**tfg3 – Transcription initiation factor TFIID subunit 14 in Schizosaccharomyces pombe**

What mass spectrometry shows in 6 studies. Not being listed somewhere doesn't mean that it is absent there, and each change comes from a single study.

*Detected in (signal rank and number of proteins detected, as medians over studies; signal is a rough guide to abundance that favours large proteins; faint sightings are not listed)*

- cultured cells  #890 of 2400 (4 studies, 780 to 1600)

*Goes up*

- phosphate starvation for 12 h vs phosphate-replete medium, in culture medium of Schizosaccharomyces pombe cells grown in defined synthetic medium for 12 h: 1.5× (n=3)

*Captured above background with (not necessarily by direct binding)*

- GFP-CENP-A (Cnp1) pull-down vs untagged control, in anti-GFP pull-downs of MNase-solubilized chromatin from fission yeast cells: 34× (n=4)
- Hap2-GFP pull-down vs untagged control, in anti-GFP pull-downs from fission yeast cells: 4300× (n=3)
- Ino80-3HA pull-down vs untagged control, in anti-HA pull-downs from fission yeast cells: 100× (n=3)